# Protein content of human 22Rv1 prostate cancer cells carrying a non-targeting CRISPRi guide (rows 1–217 of 2827)

22Rv1 is a castration-resistant human prostate cancer cell line that depends on the androgen receptor (AR) and expresses both full-length AR and the AR-V7 splice variant. These cells stably express dCas9-KRAB for CRISPR interference and were transduced with a non-targeting control guide RNA, then lysed whole for label-free shotgun proteomics.

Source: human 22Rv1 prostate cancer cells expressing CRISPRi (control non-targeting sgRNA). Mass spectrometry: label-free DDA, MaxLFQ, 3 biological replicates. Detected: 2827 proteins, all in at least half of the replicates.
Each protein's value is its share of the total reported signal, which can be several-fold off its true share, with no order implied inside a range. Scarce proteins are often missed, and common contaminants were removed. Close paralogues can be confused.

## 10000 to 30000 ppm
• ACTB
• EEF1A1
• ENO1
• GAPDH
• H2AC18
• H2AZ1
• H3C15
• RPS27A
• TUBA1C

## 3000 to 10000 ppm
• ALDOA
• ATP5F1A
• ATP5F1B
• CALR
• CFL1
• CKB
• CS
• H1-4
• H1-5
• H2AC21
• H2BC12
• H3C1
• H4C1
• HMGB1
• HMGB2
• HNRNPA2B1
• HNRNPU
• HSP90AA1
• HSP90AB1
• HSPA8
• HSPD1
• HSPE1
• KRT18
• KRT8
• LDHB
• MDH2
• MIF
• NPM1
• PEBP1
• PFN1
• PGK1
• PPIA
• PTMS
• SLC25A5
• SMAP
• TPI1
• TUBB
• TXN
• VGF
• YWHAZ

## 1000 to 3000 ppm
• ALYREF
• ANXA5
• ARF4
• ATP6V0A1
• BCAT2
• CALM1
• CCDC59
• CCT7
• CKMT1A
• CLIC1
• COX4I1
• COX5A
• DDAH1
• DDX12P
• EEF1B2
• EEF1G
• EEF2
• EIF4A1
• EIF5A
• ENO2
• ETFA
• FASN
• FAU
• G3BP1
• GANAB
• GCN1
• GDI2
• GLO1
• GPI
• H2BC11
• H3-7
• HNRNPA1
• HNRNPC
• HNRNPD
• HNRNPH1
• HNRNPK
• HNRNPL
• HNRNPR
• HSP90B1
• HSPA1A
• HSPA5
• HSPA9
• HSPB1
• IDH1
• KRT19
• LDHA
• LGALS1
• LRPPRC
• MACROH2A1
• MATR3
• MYL6
• NCL
• NME2
• NUTF2
• PA2G4
• PARK7
• PCBP1
• PCBP2
• PCNA
• PDIA3
• PGAM1
• PKM
• PPIB
• PRDX1
• PRDX2
• PTGES3
• RAN
• RPL10A
• RPL12
• RPL13A
• RPL15
• RPL17
• RPL18
• RPL18A
• RPL21
• RPL24
• RPL26
• RPL27A
• RPL28
• RPL3
• RPL35A
• RPL4
• RPL5
• RPL6
• RPL7A
• RPL8
• RPLP1
• RPLP2
• RPS10
• RPS11
• RPS12
• RPS13
• RPS15A
• RPS17
• RPS18
• RPS19
• RPS2
• RPS20
• RPS25
• RPS26
• RPS3
• RPS3A
• RPS4X
• RPS9
• RPSA
• SET
• SHMT2
• SLC25A3
• SLC3A2
• SND1
• SOD1
• SRSF3
• SRSF5
• STK26
• TAGLN2
• TKT
• TMSB10
• TPM4
• TUBA4A
• TUBB2B
• TUBB4B
• UGDH
• UQCRC2
• XRCC5
• XRCC6

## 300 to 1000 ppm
• ACTN4
• AHCY
• AKR1C3
• ALDH3A2
• ATP5F1C
• CANX
• CCT4
• CCT5
• CCT8
• CYCS
• DDX5
• DHX9
• ECH1
• ECHS1
• EZR
• FUS
• GART
• GLUD1
• GSR
• HNRNPM
• KPNB1
• LMNA
• MYH9
• PABPC1
• PTBP1
• RPL11
• RPL19
• RPL27
• RPL31
• RPL32
• RPS21
• S100A11
• SFPQ
• SGF29
• SRSF2
• TMED10
• TPT1
• TRIM28
• TUBB3
• UBA1
• VAPA
• VDAC1
• YWHAG

Histones, cytoskeletal actin and tubulin, glycolytic enzymes such as GAPDH, enolase and triosephosphate isomerase, translation factor EEF1A1 and chaperones of the HSP90 and HSP70 families lead the list, as expected for a proliferating cell line. The epithelial keratins KRT8 and KRT18 rank high, consistent with the luminal epithelial origin of these cells.